# NP_001072963.1 (actin-related protein 2/3 complex subunit 1A), Gallus gallus

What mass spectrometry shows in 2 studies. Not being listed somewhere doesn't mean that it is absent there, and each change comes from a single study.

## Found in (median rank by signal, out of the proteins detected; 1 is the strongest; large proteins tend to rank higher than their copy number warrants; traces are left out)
• DF-1 cells  no. 590 of 2800 (1 study)
• egg tooth  no. 440 of 1400 (1 study)
• DF-1 cells (Gallus gallus with Infectious bursal disease virus)  no. 690 of 2900 (1 study)
• upper beak epithelium  no. 500 of 1500 (1 study)